**NOG2 – Nucleolar GTP-binding protein 2 in Saccharomyces cerevisiae [P53742]**

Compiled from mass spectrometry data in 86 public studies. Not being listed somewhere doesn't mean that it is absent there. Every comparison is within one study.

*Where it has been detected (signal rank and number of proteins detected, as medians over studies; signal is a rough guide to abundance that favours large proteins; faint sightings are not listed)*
- cultured cells	no. 880 of 3200 (69 studies, middle half 660 to 1200)

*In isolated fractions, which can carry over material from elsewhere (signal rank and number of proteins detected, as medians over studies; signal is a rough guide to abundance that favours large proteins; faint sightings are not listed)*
- cultured cells, chromatin	no. 210 of 4300 (2 studies, 130 to 290)
- cultured cells, ribosomes	no. 150 of 1900 (1 study)
- cultured cells, crude membranes	no. 210 of 3500 (1 study)
- cultured cells, 78,000 g pellet	no. 270 of 2800 (1 study)
- cultured cells, carbonate-washed membranes	no. 280 of 2900 (1 study)
- cultured cells, nucleus	no. 360 of 3400 (2 studies, 170 to 560)
- cultured cells, pellet fraction (high molecular weight complexes)	no. 200 of 830 (1 study)
- cultured cells, insoluble fraction	no. 430 of 3000 (2 studies, 380 to 480)
- cultured cells, monosome fraction F1	no. 280 of 1000 (1 study)
- cultured cells, 24,000 g pellet	no. 610 of 3400 (1 study)
- cultured cells, ER membranes, Rtn1 immunoisolation	no. 450 of 1600 (1 study)
- cultured cells, mitochondria	no. 630 of 3000 (1 study)
- cultured cells, soluble fraction	no. 690 of 2700 (1 study)
- cultured cells, cytosol	no. 720 of 2600 (1 study)
- cultured cells, vacuolar membrane	no. 760 of 2600 (1 study)
- cultured cells, 12,000 g pellet	no. 990 of 3600 (1 study)
- cultured cells, 1,000 g pellet	no. 1000 of 3900 (1 study)

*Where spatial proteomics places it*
- nucleus	yeast cells

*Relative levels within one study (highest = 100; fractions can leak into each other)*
- fractions of cultured cells: crude membranes 100, ER membranes, Rtn1 immunoisolation 93, carbonate-washed membranes 87, whole 51
- fractions of cultured cells: 100 kDa filter retentate 100, 30 kDa filter retentate 17
- fractions of cultured cells: 78,000 g pellet 100, 24,000 g pellet 39, 1,000 g pellet 32, cytosol 32, down to 6,000 g pellet 22

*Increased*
- Saccharomyces cerevisiae cells; 30 min recovery vs YPE growth, wild type: 2.2× (n=3)
- Saccharomyces cerevisiae cells; 2 h recovery vs YPE growth, wild type: 3.2× (n=3)

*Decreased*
- wild-type Saccharomyces cerevisiae cells grown in SCD medium; tunicamycin (4 h) vs untreated: 6.1× (n=4)
- wild-type Saccharomyces cerevisiae cells grown in SCD medium; rpn4 deletion vs wild type, both untreated: 1.6× (n=4)
- wild-type Saccharomyces cerevisiae cells grown in SCD medium; tunicamycin (4 h) vs untreated, in rpn4 deletion cells: 3.2× (n=4)
- soluble fraction of Saccharomyces cerevisiae cultures; 42 °C for 30 min vs 25 °C: 3.6× (n=6)
- soluble fraction of Saccharomyces cerevisiae cultures; 46 °C for 10 min vs 25 °C: quantified only in 25 °C (n=3)
- soluble fraction of Saccharomyces cerevisiae cultures; 46 °C for 30 min vs 25 °C: quantified only in 25 °C (n=3)
- Saccharomyces cerevisiae chemostat cultures at dilution rate 0.2 per hour; nitrogen limitation (C/N 50) vs carbon limitation: 1.5× (n=2)
- Saccharomyces cerevisiae cells; 37 °C for 60 min vs 25 °C, wild type: 2× (n=3)
- Saccharomyces cerevisiae cells; 42 °C for 60 min vs 25 °C, wild type: 3.7× (n=3)
- Saccharomyces cerevisiae cells; 42 °C for 60 min vs 25 °C, Hsf1-depleted Msn2/4-deleted cells: 36× (n=3)
- Saccharomyces cerevisiae cells; 37 °C for 60 min vs 25 °C, Hsf1-depleted Msn2/4-deleted cells: 5.4× (n=3); this study has 3 more such comparisons
- Saccharomyces cerevisiae BY4741 cells grown in YPD; 41°C for 4 h vs 25°C, in wild-type: 2× (n=3)
- Saccharomyces cerevisiae BY4741 cells; 2 h glycerol at 37°C vs glucose, wild type: 1.5× (n=4)
- whole-cell homogenate of Saccharomyces cerevisiae (strain SSY122) cells grown in SCD medium; 8 mM DTT (2 h) vs untreated: 1.9× (n=3)
- whole-cell homogenate of Saccharomyces cerevisiae (strain SSY122) cells grown in SCD medium; 2 ug/ml tunicamycin (3 h) vs untreated: 2.8× (n=3)
- Saccharomyces cerevisiae cells; ethanol vs glucose as carbon source, wild type: 5.1× (n=4)
- haploid Saccharomyces cerevisiae cells grown in SCD medium; prior heat shock vs no heat shock, 1 h glucose starvation: 1.5× (n=4)
- haploid Saccharomyces cerevisiae cells grown in SCD medium; prior heat shock vs no heat shock, 20 h glucose starvation: 2× (n=4)

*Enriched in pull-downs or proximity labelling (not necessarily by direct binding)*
- anti-c-Myc pull-downs from Saccharomyces cerevisiae cells treated with cycloheximide; Stm1 pull-down vs GFP control pull-down: quantified only in Stm1 full-length (n=3)
- anti-GFP pull-downs from phosphate-starved Saccharomyces cerevisiae cells; GFP-Atg11 pull-down vs GFP alone: 2.7× (n=4)
- TAP pull-downs from Saccharomyces cerevisiae BY4741 cells grown in YPD; Prp43-TAP pull-down vs untagged control pull-down: 9.5× (n=4)
- streptavidin pull-downs from Saccharomyces cerevisiae cells overexpressing Pex3 under the TEF1 promoter, grown in YPAD with biotin; Pex3-TurboID pull-down vs control without TurboID, both with 100 µM biotin for 3 h: quantified only in Pex3-TurboID (n=3)
- anti-FLAG pull-downs from Saccharomyces cerevisiae cells; FLAG-tagged Jlp2 pull-down vs HA-tagged Jlp2 control: 7.9× (n=4)

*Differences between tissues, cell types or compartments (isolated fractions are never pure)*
- high-speed sedimentation fractions of cross-linked lysate of Saccharomyces cerevisiae cells expressing Myc-tagged Tpk3; pellet vs supernatant fraction, unstressed: 5.5× higher (n=3)

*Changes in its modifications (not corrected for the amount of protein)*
- S126 phosphorylation (P53742): Saccharomyces cerevisiae cells grown in SD medium; 8 days of starvation vs exponential growth, both untreated: 2.1× higher (n=3)
- S155 phosphorylation (P53742): Saccharomyces cerevisiae cells grown in synthetic dextrose complete medium; rapamycin for 1 h vs untreated, in npr1 deletion cells: 1.7× lower (n=3)
- S60 phosphorylation (P53742): Saccharomyces cerevisiae cells grown in SD medium; heat shock vs exponential growth, both untreated: 3× lower (n=3)
- S60 phosphorylation (P53742): Saccharomyces cerevisiae wild-type cells grown in synthetic dextrose complete medium; nitrogen starvation vs exponential growth, wild type: 3.6× lower (n=6)
- S85 phosphorylation (P53742): Saccharomyces cerevisiae wild-type cells grown in synthetic dextrose complete medium; nitrogen starvation vs exponential growth, wild type: 1.9× lower (n=6)